Mpp2 (MAGUK p55 subfamily member 2) in Rattus norvegicus

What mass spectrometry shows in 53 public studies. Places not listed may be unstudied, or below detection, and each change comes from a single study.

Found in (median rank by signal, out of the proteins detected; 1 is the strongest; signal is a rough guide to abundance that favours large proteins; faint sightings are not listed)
- visual cortex | no. 140 of 1900 (1 study)
- medial prefrontal cortex | no. 320 of 4500 (1 study)
- frontal cortex | no. 470 of 5800 (2 studies, 390 to 550)
- neocortex | no. 540 of 3300 (1 study)
- medial amygdala | no. 680 of 4500 (1 study)
- nucleus accumbens | no. 790 of 5900 (2 studies, 690 to 880)
- cerebellum molecular layer | no. 770 of 5100 (1 study)
- lateral septum | no. 680 of 3800 (1 study)
- hippocampus | no. 720 of 4200 (10 studies, middle half 590 to 840)
- NR8383 cells | no. 500 of 1200 (1 study)
- cerebellar white matter | no. 1100 of 4900 (1 study)
- cerebral cortex | no. 1000 of 3900 (1 study)
- neurointermediate lobe of pituitary | no. 1500 of 7400 (2 studies, 1000 to 2000)
- spinal cord | no. 1300 of 5500 (4 studies, 1100 to 1600)
- brain | no. 990 of 3000 (8 studies, middle half 680 to 1100)
- INS-1 832/13 cells | no. 1300 of 3200 (1 study)
- oligodendrocyte precursor cells | no. 1400 of 3400 (1 study)
- INS-1 cells | no. 1700 of 5000 (1 study)
- trigeminal ganglion | no. 1700 of 4800 (1 study)
- cortical neurons | no. 1900 of 4700 (1 study)
- lung | no. 2000 of 5100 (3 studies, 1500 to 2000)
- INS-1E cells | no. 3000 of 10000 (1 study)
- kidney | no. 1600 of 2800 (2 studies, 1300 to 1800)
- testis | no. 1700 of 2900 (2 studies, 1600 to 1700)
- PC12 cells | no. 1900 of 3600 (1 study)
- heart primordium | no. 3200 of 7200 (1 study)
- cultured neuronal cells | no. 3200 of 6300 (1 study)
- prostate | no. 2600 of 3900 (1 study)
- primitive heart tube | no. 3700 of 7100 (1 study)

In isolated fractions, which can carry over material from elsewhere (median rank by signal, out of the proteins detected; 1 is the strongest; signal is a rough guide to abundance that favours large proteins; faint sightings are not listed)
- prefrontal cortex, synaptosomes | no. 220 of 1800 (1 study)
- cultured neurons, membranes | no. 260 of 2300 (1 study)
- frontal cortex, synaptosomes | no. 510 of 6700 (1 study)
- prefrontal cortex, non-synaptic mitochondria | no. 200 of 960 (1 study)
- hippocampus, synaptosomes | no. 320 of 2100 (1 study)
- hippocampus, synaptoneurosomes | no. 470 of 3800 (1 study)
- striatum, membranes | no. 640 of 2400 (1 study)
- INS-1E cells, nucleus | no. 1300 of 9300 (1 study)
- brain, synaptic vesicles | no. 940 of 3200 (1 study)
- INS-1E cells, membranes | no. 2400 of 9300 (1 study)

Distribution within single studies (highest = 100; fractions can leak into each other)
- brain 100, lung 19, testis 18, kidney 15, down to liver 10
- fractions of INS-1E cells: nucleus 100, membranes 30, whole 23, cytoplasm 8

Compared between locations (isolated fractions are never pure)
- Rattus norvegicus brain; synaptic vesicle fraction vs synaptosome fraction: 1.5x lower (n=3)
- Rattus norvegicus INS-1E cells; cytoplasm vs total lysate: 3.7x lower (n=3)
- Rattus norvegicus INS-1E cells; nucleus vs total lysate: 4x higher (n=3)
- Rattus norvegicus; liver vs brain: 11x lower (n=8, technical repeats)
- Rattus norvegicus; lung vs kidney: quantified only in lung (n=4)